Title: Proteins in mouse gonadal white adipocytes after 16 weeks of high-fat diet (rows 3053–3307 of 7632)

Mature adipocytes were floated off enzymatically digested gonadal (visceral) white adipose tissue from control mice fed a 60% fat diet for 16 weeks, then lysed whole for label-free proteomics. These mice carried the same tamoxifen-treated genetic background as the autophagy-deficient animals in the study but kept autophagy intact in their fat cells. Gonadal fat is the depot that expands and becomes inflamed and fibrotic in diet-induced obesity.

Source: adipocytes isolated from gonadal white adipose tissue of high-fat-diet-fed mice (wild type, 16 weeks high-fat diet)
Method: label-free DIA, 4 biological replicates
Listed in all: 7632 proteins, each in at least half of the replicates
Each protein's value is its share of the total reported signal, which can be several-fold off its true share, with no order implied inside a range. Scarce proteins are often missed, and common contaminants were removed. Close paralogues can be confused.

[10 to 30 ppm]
{"Gene": "Adam17", "Protein name": "Disintegrin and metalloproteinase domain-containing protein 17"}
{"Gene": "Adap2", "Protein name": "Arf-GAP with dual PH domain-containing protein 2"}
{"Gene": "Agfg1", "Protein name": "Arf-GAP domain and FG repeat-containing protein 1"}
{"Gene": "Aida", "Protein name": "Axin interactor, dorsalization-associated protein"}
{"Gene": "Alg9", "Protein name": "Alpha-1,2-mannosyltransferase ALG9"}
{"Gene": "Alkbh3", "Protein name": "Alpha-ketoglutarate-dependent dioxygenase alkB homolog 3"}
{"Gene": "Anks1a", "Protein name": "Ankyrin repeat and SAM domain-containing protein 1A"}
{"Gene": "Arfgap1", "Protein name": "ADP-ribosylation factor GTPase-activating protein 1"}
{"Gene": "Arhgap9", "Protein name": "ArhGAP9"}
{"Gene": "Arhgef12", "Protein name": "Rho guanine nucleotide exchange factor 12"}
{"Gene": "Arl11", "Protein name": "ADP-ribosylation factor-like protein 11"}
{"Gene": "Armcx5", "Protein name": "Armadillo repeat-containing X-linked protein 5"}
{"Gene": "Arpin", "Protein name": "Arpin"}
{"Gene": "Arrb2", "Protein name": "Beta-arrestin-2"}
{"Gene": "Atp2a3", "Protein name": "Sarcoplasmic/endoplasmic reticulum calcium ATPase 3"}
{"Gene": "Bcap29", "Protein name": "B-cell receptor-associated protein 29"}
{"Gene": "Bles03", "Protein name": "UPF0696 protein C11orf68 homolog"}
{"Gene": "Bloc1s4", "Protein name": "Biogenesis of lysosome-related organelles complex 1 subunit 4"}
{"Gene": "Bnip1", "Protein name": "Vesicle transport protein SEC20"}
{"Gene": "Brcc3", "Protein name": "Lys-63-specific deubiquitinase BRCC36"}
{"Gene": "Btaf1", "Protein name": "B-TFIID TATA-box binding protein associated factor 1"}
{"Gene": "Btd", "Protein name": "Biotinidase"}
{"Gene": "Bzw2", "Protein name": "eIF5-mimic protein 1"}
{"Gene": "Cadm1", "Protein name": "Cell adhesion molecule 1"}
{"Gene": "Camlg", "Protein name": "Guided entry of tail-anchored proteins factor CAMLG"}
{"Gene": "Caskin2", "Protein name": "Caskin-2"}
{"Gene": "Ccar2", "Protein name": "Cell cycle and apoptosis regulator protein 2"}
{"Gene": "Ccdc90b", "Protein name": "Coiled-coil domain-containing protein 90B, mitochondrial"}
{"Gene": "Cd300a", "Protein name": "CMRF35-like molecule 8"}
{"Gene": "Cdc26", "Protein name": "Anaphase-promoting complex subunit CDC26"}
{"Gene": "Cenpv", "Protein name": "Centromere protein V"}
{"Gene": "Ces1c", "Protein name": "Carboxylesterase 1C"}
{"Gene": "Chkb", "Protein name": "Choline/ethanolamine kinase"}
{"Gene": "Chmp1b1", "Protein name": "Charged multivesicular body protein 1B1"}
{"Gene": "Ciao2b", "Protein name": "Cytosolic iron-sulfur assembly component 2B"}
{"Gene": "Clasp2", "Protein name": "CLIP-associating protein 2"}
{"Gene": "Clcn7", "Protein name": "H(+)/Cl(-) exchange transporter 7"}
{"Gene": "Clec4a", "Protein name": "C-type lectin domain family 4 member A"}
{"Gene": "Clic5", "Protein name": "Chloride intracellular channel protein 5"}
{"Gene": "Cln5", "Protein name": "Bis(monoacylglycero)phosphate synthase CLN5"}
{"Gene": "Cmas", "Protein name": "N-acylneuraminate cytidylyltransferase"}
{"Gene": "Cnp", "Protein name": "2',3'-cyclic-nucleotide 3'-phosphodiesterase"}
{"Gene": "Coa3", "Protein name": "Cytochrome c oxidase assembly factor 3 homolog, mitochondrial"}
{"Gene": "Cog7", "Protein name": "Conserved oligomeric Golgi complex subunit 7"}
{"Gene": "Col18a1", "Protein name": "Collagen alpha-1(XVIII) chain"}
{"Gene": "Coq3", "Protein name": "Ubiquinone biosynthesis O-methyltransferase, mitochondrial"}
{"Gene": "Cox20", "Protein name": "Cytochrome c oxidase assembly protein COX20, mitochondrial"}
{"Gene": "Cpd", "Protein name": "Carboxypeptidase D"}
{"Gene": "Cpne2", "Protein name": "Copine-2"}
{"Gene": "Csnk2a2", "Protein name": "Casein kinase II subunit alpha'"}
{"Gene": "Ctbs", "Protein name": "Di-N-acetylchitobiase"}
{"Gene": "Ctps1", "Protein name": "CTP synthase 1"}
{"Gene": "Cyp2d22", "Protein name": "Cytochrome P450"}
{"Gene": "Dcxr", "Protein name": "L-xylulose reductase"}
{"Gene": "Ddx23", "Protein name": "Probable ATP-dependent RNA helicase DDX23"}
{"Gene": "Dhx29", "Protein name": "ATP-dependent RNA helicase DHX29"}
{"Gene": "Diablo", "Protein name": "Diablo IAP-binding mitochondrial protein"}
{"Gene": "Dido1", "Protein name": "Death-inducer obliterator 1"}
{"Gene": "Dlgap4", "Protein name": "Disks large-associated protein 4"}
{"Gene": "Dnase1l1", "Protein name": "Deoxyribonuclease-1-like 1"}
{"Gene": "Dnttip2", "Protein name": "Deoxynucleotidyltransferase terminal-interacting protein 2"}
{"Gene": "Dtymk", "Protein name": "Thymidylate kinase"}
{"Gene": "Dus3l", "Protein name": "tRNA-dihydrouridine(47) synthase [NAD(P)(+)]-like"}
{"Gene": "Ecsit", "Protein name": "Evolutionarily conserved signaling intermediate in Toll pathway, mitochondrial"}
{"Gene": "Edc4", "Protein name": "Enhancer of mRNA-decapping protein 4"}
{"Gene": "Eefsec", "Protein name": "Selenocysteine-specific elongation factor"}
{"Gene": "Efemp1", "Protein name": "EGF-containing fibulin-like extracellular matrix protein 1"}
{"Gene": "Emb", "Protein name": "Embigin"}
{"Gene": "Ensa", "Protein name": "Alpha-endosulfine"}
{"Gene": "Eras", "Protein name": "GTPase ERas"}
{"Gene": "Fabp7", "Protein name": "Fatty acid-binding protein, brain"}
{"Gene": "Faf1", "Protein name": "FAS-associated factor 1"}
{"Gene": "Fam3c", "Protein name": "Protein FAM3C"}
{"Gene": "Fcgr1", "Protein name": "High affinity immunoglobulin gamma Fc receptor I"}
{"Gene": "Fcgr3", "Protein name": "Low affinity immunoglobulin gamma Fc region receptor III"}
{"Gene": "Fga", "Protein name": "Fibrinogen alpha chain"}
{"Gene": "Fkbp5", "Protein name": "Peptidyl-prolyl cis-trans isomerase FKBP5"}
{"Gene": "Fmnl3", "Protein name": "Formin-like protein 3"}
{"Gene": "Fubp3", "Protein name": "Far upstream element (FUSE) binding protein 3"}
{"Gene": "Gadd45gip1", "Protein name": "Large ribosomal subunit protein mL64"}
{"Gene": "Ghitm", "Protein name": "Growth hormone-inducible transmembrane protein"}
{"Gene": "Gid8", "Protein name": "Glucose-induced degradation protein 8 homolog"}
{"Gene": "Gmfg", "Protein name": "Glia maturation factor gamma"}
{"Gene": "Gnl3", "Protein name": "Guanine nucleotide-binding protein-like 3"}
{"Gene": "Golga2", "Protein name": "Golgin subfamily A member 2"}
{"Gene": "Gpr50", "Protein name": "Melatonin-related receptor"}
{"Gene": "Grk2", "Protein name": "Beta-adrenergic receptor kinase 1"}
{"Gene": "Gtpbp1", "Protein name": "GTP-binding protein 1"}
{"Gene": "Gtpbp4", "Protein name": "GTP-binding protein 4"}
{"Gene": "Guk1", "Protein name": "Guanylate kinase"}
{"Gene": "Hcfc1", "Protein name": "Host cell factor 1"}
{"Gene": "Herc1", "Protein name": "HECT-type E3 ubiquitin transferase"}
{"Gene": "Hnmt", "Protein name": "Histamine N-methyltransferase"}
{"Gene": "Hspa2", "Protein name": "Heat shock-related 70 kDa protein 2"}
{"Gene": "Hspb8", "Protein name": "Heat shock protein beta-8"}
{"Gene": "Htt", "Protein name": "Huntingtin"}
{"Gene": "Ifi207", "Protein name": "Interferon activated gene 207"}
{"Gene": "Ifi211", "Protein name": "Interferon-activable protein 211"}
{"Gene": "Ifi47", "Protein name": "GTP-binding protein"}
{"Gene": "Ighg1", "Protein name": "Ig gamma-1 chain C region secreted form"}
{"Gene": "Ikbip", "Protein name": "Inhibitor of nuclear factor kappa-B kinase-interacting protein"}
{"Gene": "Ints10", "Protein name": "Integrator complex subunit 10"}
{"Gene": "Ipo4", "Protein name": "Importin-4"}
{"Gene": "Ipo9", "Protein name": "Importin-9"}
{"Gene": "Irgm1", "Protein name": "Immunity-related GTPase family M protein 1"}
{"Gene": "Isg20l2", "Protein name": "Interferon-stimulated 20 kDa exonuclease-like 2"}
{"Gene": "Jak1", "Protein name": "Tyrosine-protein kinase JAK1"}
{"Gene": "Kiaa2013", "Protein name": "Uncharacterized protein KIAA2013"}
{"Gene": "Lancl2", "Protein name": "LanC-like protein 2"}
{"Gene": "Lhfpl2", "Protein name": "LHFPL tetraspan subfamily member 2 protein"}
{"Gene": "Lrch1", "Protein name": "Leucine-rich repeat and calponin homology domain-containing protein 1"}
{"Gene": "Lrrc25", "Protein name": "Leucine-rich repeat-containing protein 25"}
{"Gene": "Man2c1", "Protein name": "Alpha-mannosidase 2C1"}
{"Gene": "Map2k4", "Protein name": "Dual specificity mitogen-activated protein kinase kinase 4"}
{"Gene": "Map3k3", "Protein name": "Mitogen-activated protein kinase kinase kinase 3"}
{"Gene": "Marchf5", "Protein name": "E3 ubiquitin-protein ligase MARCHF5"}
{"Gene": "Mcm2", "Protein name": "DNA replication licensing factor MCM2"}
{"Gene": "Mcm4", "Protein name": "DNA replication licensing factor MCM4"}
{"Gene": "Mcm6", "Protein name": "DNA replication licensing factor MCM6"}
{"Gene": "Mecp2", "Protein name": "Methyl-CpG-binding protein 2"}
{"Gene": "Mettl9", "Protein name": "Protein-L-histidine N-pros-methyltransferase"}
{"Gene": "Mff", "Protein name": "Mitochondrial fission factor"}
{"Gene": "Mgat2", "Protein name": "Alpha-1,6-mannosyl-glycoprotein 2-beta-N-acetylglucosaminyltransferase"}
{"Gene": "Mocos", "Protein name": "Molybdenum cofactor sulfurase"}
{"Gene": "Mospd2", "Protein name": "Motile sperm domain-containing protein 2"}
{"Gene": "Mroh1", "Protein name": "Maestro heat-like repeat-containing protein family member 1"}
{"Gene": "Mrpl14", "Protein name": "Large ribosomal subunit protein uL14m"}
{"Gene": "Mrps16", "Protein name": "Small ribosomal subunit protein bS16m"}
{"Gene": "Mrps28", "Protein name": "Small ribosomal subunit protein bS1m"}
{"Gene": "Mrps6", "Protein name": "Small ribosomal subunit protein bS6m"}
{"Gene": "Mthfsl", "Protein name": "5-formyltetrahydrofolate cyclo-ligase"}
{"Gene": "Mxra7", "Protein name": "Matrix-remodeling-associated protein 7"}
{"Gene": "Myl9", "Protein name": "Myosin regulatory light polypeptide 9"}
{"Gene": "Mylk", "Protein name": "Myosin light chain kinase, smooth muscle"}
{"Gene": "Myo3b", "Protein name": "Myosin-IIIb"}
{"Gene": "Myo9b", "Protein name": "Unconventional myosin-IXb"}
{"Gene": "Napsa", "Protein name": "Napsin-A"}
{"Gene": "Nek9", "Protein name": "Serine/threonine-protein kinase Nek9"}
{"Gene": "Nhlrc3", "Protein name": "NHL repeat-containing protein 3"}
{"Gene": "Niban3", "Protein name": "Niban apoptosis regulator 3"}
{"Gene": "Nisch", "Protein name": "Nischarin"}
{"Gene": "Noc4l", "Protein name": "Nucleolar complex protein 4 homolog"}
{"Gene": "Nsun2", "Protein name": "RNA cytosine C(5)-methyltransferase NSUN2"}
{"Gene": "Numb", "Protein name": "Protein numb homolog"}
{"Gene": "Nup153", "Protein name": "Nuclear pore complex protein Nup153"}
{"Gene": "Nup54", "Protein name": "Nuclear pore complex protein Nup54"}
{"Gene": "Nup98", "Protein name": "Nuclear pore complex protein Nup98-Nup96"}
{"Gene": "Oga", "Protein name": "Protein O-GlcNAcase"}
{"Gene": "Oxr1", "Protein name": "Oxidation resistance protein 1"}
{"Gene": "P2rx7", "Protein name": "P2X purinoceptor 7"}
{"Gene": "Pabpn1", "Protein name": "Polyadenylate-binding protein 2"}
{"Gene": "Pafah2", "Protein name": "Platelet-activating factor acetylhydrolase 2, cytoplasmic"}
{"Gene": "Papss2", "Protein name": "Bifunctional 3'-phosphoadenosine 5'-phosphosulfate synthase 2"}
{"Gene": "Pdcl3", "Protein name": "Phosducin-like protein 3"}
{"Gene": "Pdpr", "Protein name": "Pyruvate dehydrogenase phosphatase regulatory subunit, mitochondrial"}
{"Gene": "Pfdn4", "Protein name": "Prefoldin subunit 4"}
{"Gene": "Pik3r1", "Protein name": "Phosphatidylinositol 3-kinase regulatory subunit alpha"}
{"Gene": "Pip4p1", "Protein name": "Type 1 phosphatidylinositol 4,5-bisphosphate 4-phosphatase"}
{"Gene": "Pitpnm1", "Protein name": "Membrane-associated phosphatidylinositol transfer protein 1"}
{"Gene": "Pkia", "Protein name": "cAMP-dependent protein kinase inhibitor alpha"}
{"Gene": "Pla2g12a", "Protein name": "Group XIIA secretory phospholipase A2"}
{"Gene": "Plg", "Protein name": "Plasminogen"}
{"Gene": "Plpp1", "Protein name": "Phospholipid phosphatase 1"}
{"Gene": "Plvap", "Protein name": "Plasmalemma vesicle-associated protein"}
{"Gene": "Pm20d1", "Protein name": "N-fatty-acyl-amino acid synthase/hydrolase PM20D1"}
{"Gene": "Pnkp", "Protein name": "Bifunctional polynucleotide phosphatase/kinase"}
{"Gene": "Poglut3", "Protein name": "Protein O-glucosyltransferase 3"}
{"Gene": "Pomgnt2", "Protein name": "Protein O-linked-mannose beta-1,4-N-acetylglucosaminyltransferase 2"}
{"Gene": "Pon1", "Protein name": "Serum paraoxonase/arylesterase 1"}
{"Gene": "Ppih", "Protein name": "Peptidyl-prolyl cis-trans isomerase H"}
{"Gene": "Ppm1h", "Protein name": "Protein phosphatase 1H"}
{"Gene": "Ppp2r5d", "Protein name": "Serine/threonine-protein phosphatase 2A 56 kDa regulatory subunit"}
{"Gene": "Ppp4r1", "Protein name": "Serine/threonine-protein phosphatase 4 regulatory subunit 1"}
{"Gene": "Prkd1", "Protein name": "Serine/threonine-protein kinase D1"}
{"Gene": "Prmt5", "Protein name": "Protein arginine N-methyltransferase 5"}
{"Gene": "Psme4", "Protein name": "Proteasome activator complex subunit 4"}
{"Gene": "Pstpip1", "Protein name": "Proline-serine-threonine phosphatase-interacting protein 1"}
{"Gene": "Ptcd3", "Protein name": "Small ribosomal subunit protein mS39"}
{"Gene": "Ptpn9", "Protein name": "Tyrosine-protein phosphatase non-receptor type 9"}
{"Gene": "Ptpre", "Protein name": "Receptor-type tyrosine-protein phosphatase epsilon"}
{"Gene": "Ptprg", "Protein name": "Receptor-type tyrosine-protein phosphatase gamma"}
{"Gene": "Pygl", "Protein name": "Glycogen phosphorylase, liver form"}
{"Gene": "Pym1", "Protein name": "Partner of Y14 and mago"}
{"Gene": "Rab12", "Protein name": "Ras-related protein Rab-12"}
{"Gene": "Rab29", "Protein name": "Ras-related protein Rab-7L1"}
{"Gene": "Rabep2", "Protein name": "Rab GTPase-binding effector protein 2"}
{"Gene": "Rasa4", "Protein name": "Ras GTPase-activating protein 4"}
{"Gene": "Rassf2", "Protein name": "Ras association domain-containing protein 2"}
{"Gene": "Rbbp6", "Protein name": "E3 ubiquitin-protein ligase RBBP6"}
{"Gene": "Rbp4", "Protein name": "Retinol-binding protein 4"}
{"Gene": "Rcsd1", "Protein name": "CapZ-interacting protein"}
{"Gene": "Rgcc", "Protein name": "Regulator of cell cycle RGCC"}
{"Gene": "Rgs19", "Protein name": "Regulator of G-protein signaling 19"}
{"Gene": "Rimoc1", "Protein name": "RAB7A-interacting MON1-CCZ1 complex subunit 1"}
{"Gene": "Rock1", "Protein name": "Rho-associated protein kinase 1"}
{"Gene": "Rpap1", "Protein name": "RNA polymerase II-associated protein 1"}
{"Gene": "Rrm1", "Protein name": "Ribonucleoside-diphosphate reductase large subunit"}
{"Gene": "S100a16", "Protein name": "Protein S100-A16"}
{"Gene": "S1pr1", "Protein name": "Sphingosine 1-phosphate receptor 1"}
{"Gene": "Safb", "Protein name": "Scaffold attachment factor B1"}
{"Gene": "Scamp1", "Protein name": "Secretory carrier-associated membrane protein 1"}
{"Gene": "Scyl2", "Protein name": "SCY1-like protein 2"}
{"Gene": "Sfxn2", "Protein name": "Sideroflexin-2"}
{"Gene": "Shank3", "Protein name": "SH3 and multiple ankyrin repeat domains protein 3"}
{"Gene": "Sin3a", "Protein name": "Paired amphipathic helix protein Sin3a"}
{"Gene": "Slc12a7", "Protein name": "Solute carrier family 12 member 7"}
{"Gene": "Slc25a19", "Protein name": "Mitochondrial thiamine pyrophosphate carrier"}
{"Gene": "Slc39a7", "Protein name": "Zinc transporter SLC39A7"}
{"Gene": "Slc5a3", "Protein name": "Sodium/myo-inositol cotransporter"}
{"Gene": "Smarce1", "Protein name": "SWI/SNF-related matrix-associated actin-dependent regulator of chromatin subfamily E member 1"}
{"Gene": "Snf8", "Protein name": "Vacuolar-sorting protein SNF8"}
{"Gene": "Snx4", "Protein name": "Sorting nexin-4"}
{"Gene": "Sphk2", "Protein name": "Sphingosine kinase 2"}
{"Gene": "Sptlc1", "Protein name": "Serine palmitoyltransferase 1"}
{"Gene": "Srp54", "Protein name": "Signal recognition particle subunit SRP54"}
{"Gene": "Srp72", "Protein name": "Signal recognition particle subunit SRP72"}
{"Gene": "Srpra", "Protein name": "Signal recognition particle receptor subunit alpha"}
{"Gene": "Stat5b", "Protein name": "Signal transducer and activator of transcription 5B"}
{"Gene": "Stk33", "Protein name": "Serine/threonine-protein kinase 33"}
{"Gene": "Syne1", "Protein name": "Nesprin-1"}
{"Gene": "Synj1", "Protein name": "Synaptojanin-1"}
{"Gene": "Tbc1d1", "Protein name": "TBC1 domain family member 1"}
{"Gene": "Tbl3", "Protein name": "Transducin beta-like protein 3"}
{"Gene": "Tcea1", "Protein name": "Transcription elongation factor A protein 1"}
{"Gene": "Tfap2a", "Protein name": "Transcription factor AP-2-alpha"}
{"Gene": "Tial1", "Protein name": "Nucleolysin TIAR"}
{"Gene": "Timm22", "Protein name": "Mitochondrial import inner membrane translocase subunit Tim22"}
{"Gene": "Tnpo2", "Protein name": "Transportin-2"}
{"Gene": "Tor1b", "Protein name": "Torsin-1B"}
{"Gene": "Tram1", "Protein name": "Translocating chain-associated membrane protein 1"}
{"Gene": "Trnt1", "Protein name": "CCA tRNA nucleotidyltransferase 1, mitochondrial"}
{"Gene": "Tspan14", "Protein name": "Tetraspanin-14"}
{"Gene": "Tst", "Protein name": "Thiosulfate sulfurtransferase"}
{"Gene": "Uba5", "Protein name": "Ubiquitin-like modifier-activating enzyme 5"}
{"Gene": "Ube2a", "Protein name": "Ubiquitin-conjugating enzyme E2 A"}
{"Gene": "Ube2h", "Protein name": "Ubiquitin-conjugating enzyme E2 H"}
{"Gene": "Ube3c", "Protein name": "Ubiquitin-protein ligase E3C"}
{"Gene": "Ubl3", "Protein name": "Ubiquitin-like protein 3"}
{"Gene": "Ubxn2b", "Protein name": "UBX domain-containing protein 2B"}
{"Gene": "Urod", "Protein name": "Uroporphyrinogen decarboxylase"}
{"Gene": "Usp7", "Protein name": "Ubiquitin carboxyl-terminal hydrolase 7"}
{"Gene": "Vmn2r16", "Protein name": "Vomeronasal 2, receptor 16"}
{"Gene": "Vps28", "Protein name": "Vacuolar protein sorting-associated protein 28 homolog"}
{"Gene": "Vrk1", "Protein name": "Serine/threonine-protein kinase VRK1"}
{"Gene": "Washc5", "Protein name": "WASH complex subunit 5"}
{"Gene": "Wbp11", "Protein name": "WW domain-binding protein 11"}
{"Gene": "Wbp2", "Protein name": "WW domain-binding protein 2"}
{"Gene": "Wdr11", "Protein name": "WD repeat-containing protein 11"}
{"Gene": "Wdr33", "Protein name": "pre-mRNA 3' end processing protein WDR33"}
{"Gene": "Xpnpep3", "Protein name": "Xaa-Pro aminopeptidase 3"}
{"Gene": "Xrn2", "Protein name": "5'-3' exoribonuclease 2"}
{"Gene": "Yes1", "Protein name": "Tyrosine-protein kinase Yes"}
{"Gene": "Yif1b", "Protein name": "Protein YIF1B"}
{"Gene": "Ythdf3", "Protein name": "YTH domain-containing family protein 3"}
{"Gene": "Znf638", "Protein name": "Zinc finger protein 638"}